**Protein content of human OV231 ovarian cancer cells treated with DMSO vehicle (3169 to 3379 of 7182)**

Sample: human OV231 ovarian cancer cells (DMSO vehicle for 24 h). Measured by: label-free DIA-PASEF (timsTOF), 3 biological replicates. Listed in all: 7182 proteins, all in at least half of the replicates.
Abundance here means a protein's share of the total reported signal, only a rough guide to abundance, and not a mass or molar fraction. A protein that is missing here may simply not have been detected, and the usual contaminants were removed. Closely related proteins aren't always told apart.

| gene | description | abundance (ppm) |
| --- | --- | --- |
| TIMM21 | Mitochondrial import inner membrane translocase subunit Tim21 | 43 |
| SLC25A33 | Solute carrier family 25 member 33 | 43 |
| RARS2 | Probable arginine--tRNA ligase, mitochondrial | 43 |
| PPIL3 | Peptidyl-prolyl cis-trans isomerase-like 3 | 43 |
| CDKN2AIPNL | CDKN2AIP N-terminal-like protein | 43 |
| PDCD5 | Programmed cell death protein 5 | 43 |
| EIF4B | Eukaryotic translation initiation factor 4B | 43 |
| GATAD2B | Transcriptional repressor p66-beta | 43 |
| WDR55 | WD repeat-containing protein 55 | 43 |
| GOLGA7 | Golgin subfamily A member 7 | 43 |
| ACSF3 | Malonate--CoA ligase ACSF3, mitochondrial | 43 |
| STAM | Signal transducing adapter molecule 1 | 43 |
| PICALM | Phosphatidylinositol-binding clathrin assembly protein | 43 |
| PPP1R12A | Protein phosphatase 1 regulatory subunit 12A | 43 |
| PACSIN3 | Protein kinase C and casein kinase substrate in neurons protein 3 | 43 |
| ORC1 | Origin recognition complex subunit 1 | 43 |
| KPNA3 | Importin subunit alpha-4 | 43 |
| SGPP1 | Sphingosine-1-phosphate phosphatase 1 | 43 |
| SLC9A1 | Sodium/hydrogen exchanger 1 | 43 |
| BPTF | Nucleosome-remodeling factor subunit BPTF | 43 |
| GNL3L | Guanine nucleotide-binding protein-like 3-like protein | 43 |
| SMARCC1 | SWI/SNF complex subunit SMARCC1 | 42 |
| TBL1XR1 | F-box-like/WD repeat-containing protein TBL1XR1 | 42 |
| TRMT61A | tRNA (adenine(58)-N(1))-methyltransferase catalytic subunit TRMT61A | 42 |
| NAE1 | NEDD8-activating enzyme E1 regulatory subunit | 42 |
| MPG | DNA-3-methyladenine glycosylase | 42 |
| PGLS | 6-phosphogluconolactonase | 42 |
| IL27RA | Interleukin-27 receptor subunit alpha | 42 |
| ALG11 | GDP-Man:Man(3)GlcNAc(2)-PP-Dol alpha-1,2-mannosyltransferase | 42 |
| SNX6 | Sorting nexin-6 | 42 |
| ZDHHC3 | Palmitoyltransferase ZDHHC3 | 42 |
| TIMELESS | Protein timeless homolog | 42 |
| MNAT1 | CDK-activating kinase assembly factor MAT1 | 42 |
| RAB5A | Ras-related protein Rab-5A | 42 |
| YKT6 | Synaptobrevin homolog YKT6 | 42 |
| ERAP2 | Endoplasmic reticulum aminopeptidase 2 | 42 |
| XPC | DNA repair protein complementing XP-C cells | 42 |
| UPF2 | Regulator of nonsense transcripts 2 | 42 |
| ITM2C | Integral membrane protein 2C | 42 |
| RAB5B | Ras-related protein Rab-5B | 42 |
| TGFB1 | Transforming growth factor beta-1 proprotein | 42 |
| PTRH1 | Peptidyl-tRNA hydrolase | 42 |
| DYNC1LI2 | Cytoplasmic dynein 1 light intermediate chain 2 | 42 |
| RTN4IP1 | NAD(P)H oxidoreductase RTN4IP1, mitochondrial | 42 |
| HECTD1 | E3 ubiquitin-protein ligase HECTD1 | 42 |
| PGM1 | Phosphoglucomutase-1 | 42 |
| CC2D1A | Coiled-coil and C2 domain-containing protein 1A | 42 |
| EIF2D | Eukaryotic translation initiation factor 2D | 42 |
| GTF3C2 | General transcription factor 3C polypeptide 2 | 42 |
| CRKL | Crk-like protein | 42 |
| ZNF622 | Cytoplasmic 60S subunit biogenesis factor ZNF622 | 42 |
| TTC9C | Tetratricopeptide repeat protein 9C | 42 |
| MYO6 | Unconventional myosin-VI | 42 |
| TRIAP1 | TP53-regulated inhibitor of apoptosis 1 | 42 |
| CYP20A1 | Cytochrome P450 20A1 | 42 |
| PPP2R2A | Serine/threonine-protein phosphatase 2A 55 kDa regulatory subunit B alpha isoform | 42 |
| ACP1 | Low molecular weight phosphotyrosine protein phosphatase | 42 |
| OSBPL3 | Oxysterol-binding protein-related protein 3 | 42 |
| SORD | Sorbitol dehydrogenase | 42 |
| ERI1 | 3'-5' exoribonuclease 1 | 42 |
| EYA4 | Protein phosphatase EYA4 | 41 |
| PIN1 | Peptidyl-prolyl cis-trans isomerase NIMA-interacting 1 | 41 |
| NAAA | N-acylethanolamine-hydrolyzing acid amidase | 41 |
| THOC1 | THO complex subunit 1 | 41 |
| RPUSD4 | Pseudouridylate synthase RPUSD4, mitochondrial | 41 |
| OPLAH | 5-oxoprolinase | 41 |
| SNRNP27 | U4/U6.U5 small nuclear ribonucleoprotein 27 kDa protein | 41 |
| USP22 | Ubiquitin carboxyl-terminal hydrolase 22 | 41 |
| MLYCD | Malonyl-CoA decarboxylase, mitochondrial | 41 |
| ZFHX3 | Zinc finger homeobox protein 3 | 41 |
| TLN2 | Talin-2 | 41 |
| HACL1 | 2-hydroxyacyl-CoA lyase 1 | 41 |
| RAB34 | Ras-related protein Rab-34 | 41 |
| PAPSS1 | Bifunctional 3'-phosphoadenosine 5'-phosphosulfate synthase 1 | 41 |
| DIAPH1 | Protein diaphanous homolog 1 | 41 |
| INA | Alpha-internexin | 41 |
| KPNA6 | Importin subunit alpha-7 | 41 |
| MTMR12 | Myotubularin-related protein 12 | 41 |
| ZCCHC3 | Zinc finger CCHC domain-containing protein 3 | 41 |
| AKAP8L | A-kinase anchor protein 8-like | 41 |
| PBDC1 | Protein PBDC1 | 41 |
| PRKAR2A | cAMP-dependent protein kinase type II-alpha regulatory subunit | 41 |
| SMARCB1 | SWI/SNF-related matrix-associated actin-dependent regulator of chromatin subfamily B member 1 | 41 |
| PKP4 | Plakophilin-4 | 41 |
| HCFC1 | Host cell factor 1 | 41 |
| PHF10 | PHD finger protein 10 | 41 |
| SLC25A20 | Mitochondrial carnitine/acylcarnitine carrier protein | 41 |
| POP4 | Ribonuclease P protein subunit p29 | 41 |
| UAP1 | UDP-N-acetylhexosamine pyrophosphorylase | 41 |
| ARFGEF3 | Brefeldin A-inhibited guanine nucleotide-exchange protein 3 | 41 |
| SFXN4 | Sideroflexin-4 | 41 |
| CNNM3 | Metal transporter CNNM3 | 41 |
| SCO1 | Protein SCO1 homolog, mitochondrial | 41 |
| SELENOF | Selenoprotein F | 41 |
| CTDNEP1 | CTD nuclear envelope phosphatase 1 | 41 |
| RXRA | Retinoic acid receptor RXR-alpha | 41 |
| NCEH1 | Neutral cholesterol ester hydrolase 1 | 41 |
| MRPL54 | Large ribosomal subunit protein mL54 | 41 |
| HUWE1 | E3 ubiquitin-protein ligase HUWE1 | 41 |
| NCS1 | Neuronal calcium sensor 1 | 41 |
| BIRC5 | Baculoviral IAP repeat-containing protein 5 | 41 |
| CAMK2D | Calcium/calmodulin-dependent protein kinase type II subunit delta | 41 |
| IP6K1 | Inositol hexakisphosphate kinase 1 | 41 |
| ZNF512B | Zinc finger protein 512B | 41 |
| FAT2 | Protocadherin Fat 2 | 41 |
| MAFK | Transcription factor MafK | 41 |
| ERBIN | Erbin | 41 |
| ERCC2 | General transcription and DNA repair factor IIH helicase subunit XPD | 41 |
| VPS13A | Intermembrane lipid transfer protein VPS13A | 41 |
| RFC3 | Replication factor C subunit 3 | 40 |
| CBFB | Core-binding factor subunit beta | 40 |
| NUFIP2 | FMR1-interacting protein NUFIP2 | 40 |
| MKNK1 | MAP kinase-interacting serine/threonine-protein kinase 1 | 40 |
| CAST | Calpastatin | 40 |
| CHD1L | Chromodomain-helicase-DNA-binding protein 1-like | 40 |
| ATP11B | Phospholipid-transporting ATPase IF | 40 |
| MAP1S | Microtubule-associated protein 1S | 40 |
| GSTT2/GSTT2B | Glutathione S-transferase theta-2 | 40 |
| GSK3A | Glycogen synthase kinase-3 alpha | 40 |
| TM9SF1 | Transmembrane 9 superfamily member 1 | 40 |
| GTF2H3 | General transcription factor IIH subunit 3 | 40 |
| ZNF592 | Zinc finger protein 592 | 40 |
| CDCA2 | Cell division cycle-associated protein 2 | 40 |
| LAMTOR2 | Ragulator complex protein LAMTOR2 | 40 |
| B4GALNT1 | Beta-1,4 N-acetylgalactosaminyltransferase 1 | 40 |
| DNAJB4 | DnaJ homolog subfamily B member 4 | 40 |
| AP1B1 | AP-1 complex subunit beta-1 | 40 |
| GPT2 | Alanine aminotransferase 2 | 40 |
| P2RX4 | P2X purinoceptor 4 | 40 |
| STK24 | Serine/threonine-protein kinase 24 | 40 |
| MAP3K20 | Mitogen-activated protein kinase kinase kinase 20 | 40 |
| OMA1 | Metalloendopeptidase OMA1, mitochondrial | 40 |
| CDC20 | Cell division cycle protein 20 homolog | 40 |
| TEAD1 | Transcriptional enhancer factor TEF-1 | 40 |
| AGO2 | Protein argonaute-2 | 40 |
| KMT2B | Histone-lysine N-methyltransferase 2B | 40 |
| GALE | UDP-glucose 4-epimerase | 40 |
| GLE1 | mRNA export factor GLE1 | 40 |
| RABAC1 | Prenylated Rab acceptor protein 1 | 40 |
| ZFP62 | Zinc finger protein 62 homolog | 40 |
| MBLAC2 | Acyl-coenzyme A thioesterase MBLAC2 | 40 |
| TBX2 | T-box transcription factor TBX2 | 40 |
| GDAP2 | Ganglioside-induced differentiation-associated protein 2 | 40 |
| RAB3GAP1 | Rab3 GTPase-activating protein catalytic subunit | 40 |
| DNAJC17 | DnaJ homolog subfamily C member 17 | 40 |
| DOLPP1 | Dolichyldiphosphatase 1 | 40 |
| FNIP1 | Folliculin-interacting protein 1 | 40 |
| EPHA5 | Ephrin type-A receptor 5 | 40 |
| ERAL1 | GTPase Era, mitochondrial | 40 |
| NOSIP | Nitric oxide synthase-interacting protein | 40 |
| NUCKS1 | Nuclear ubiquitous casein and cyclin-dependent kinase substrate 1 | 40 |
| MYL9 | Myosin regulatory light polypeptide 9 | 40 |
| MOCS2 | Molybdopterin synthase catalytic subunit | 40 |
| BNIP1 | Vesicle transport protein SEC20 | 40 |
| GYS1 | Glycogen [starch] synthase, muscle | 39 |
| ITPR1 | Inositol 1,4,5-trisphosphate-gated calcium channel ITPR1 | 39 |
| SSBP3 | Single-stranded DNA-binding protein 3 | 39 |
| SLC9A6 | Sodium/hydrogen exchanger 6 | 39 |
| PPWD1 | Peptidylprolyl isomerase domain and WD repeat-containing protein 1 | 39 |
| ADI1 | Acireductone dioxygenase | 39 |
| SEC23B | Protein transport protein Sec23B | 39 |
| ANKLE2 | Ankyrin repeat and LEM domain-containing protein 2 | 39 |
| LDB1 | LIM domain-binding protein 1 | 39 |
| RNPC3 | RNA-binding region-containing protein 3 | 39 |
| CHCHD5 | Coiled-coil-helix-coiled-coil-helix domain-containing protein 5 | 39 |
| ALDOC | Fructose-bisphosphate aldolase C | 39 |
| CDIPT | CDP-diacylglycerol--inositol 3-phosphatidyltransferase | 39 |
| EXTL3 | Exostosin-like 3 | 39 |
| ICMT | Protein-S-isoprenylcysteine O-methyltransferase | 39 |
| FMNL2 | Formin-like protein 2 | 39 |
| MTG1 | Mitochondrial ribosome-associated GTPase 1 | 39 |
| USF2 | Upstream stimulatory factor 2 | 39 |
| TFE3 | Transcription factor E3 | 39 |
| DIPK2A | Divergent protein kinase domain 2A | 39 |
| UBE2A | Ubiquitin-conjugating enzyme E2 A | 39 |
| BSCL2 | Seipin | 39 |
| GPATCH4 | G patch domain-containing protein 4 | 39 |
| SFT2D2 | Vesicle transport protein SFT2B | 39 |
| C1GALT1C1 | C1GALT1-specific chaperone 1 | 39 |
| GPS1 | COP9 signalosome complex subunit 1 | 39 |
| KLC1 | Kinesin light chain 1 | 39 |
| RNF169 | E3 ubiquitin-protein ligase RNF169 | 39 |
| CENPF | Centromere protein F | 39 |
| NCBP3 | Nuclear cap-binding protein subunit 3 | 39 |
| SNX4 | Sorting nexin-4 | 39 |
| PM20D2 | Xaa-Arg dipeptidase | 38 |
| RBIS | Ribosomal biogenesis factor | 38 |
| SLC11A2 | Natural resistance-associated macrophage protein 2 | 38 |
| STX17 | Syntaxin-17 | 38 |
| ARSB | Arylsulfatase B | 38 |
| BAG3 | BAG family molecular chaperone regulator 3 | 38 |
| SAP130 | Histone deacetylase complex subunit SAP130 | 38 |
| SLC26A6 | Solute carrier family 26 member 6 | 38 |
| TTC19 | Tetratricopeptide repeat protein 19, mitochondrial | 38 |
| CMBL | Carboxymethylenebutenolidase homolog | 38 |
| GTF2A1 | Transcription initiation factor IIA subunit 1 | 38 |
| XPO5 | Exportin-5 | 38 |
| ARHGAP17 | Rho GTPase-activating protein 17 | 38 |
| OGT | UDP-N-acetylglucosamine--peptide N-acetylglucosaminyltransferase 110 kDa subunit | 38 |
| USP33 | Ubiquitin carboxyl-terminal hydrolase 33 | 38 |
| TBC1D2B | TBC1 domain family member 2B | 38 |
| MSL1 | Male-specific lethal 1 homolog | 38 |
| ZNF148 | Zinc finger protein 148 | 38 |
| POLR1E | DNA-directed RNA polymerase I subunit RPA49 | 38 |
| SLC35B1 | Solute carrier family 35 member B1 | 38 |
| GTF2IRD1 | General transcription factor II-I repeat domain-containing protein 1 | 38 |
| HPS5 | BLOC-2 complex member HPS5 | 38 |
| SMAD5 | Mothers against decapentaplegic homolog 5 | 38 |
| SLC35F2 | Solute carrier family 35 member F2 | 38 |
| CHD3 | Chromodomain-helicase-DNA-binding protein 3 | 38 |
| OPA3 | Optic atrophy 3 protein | 38 |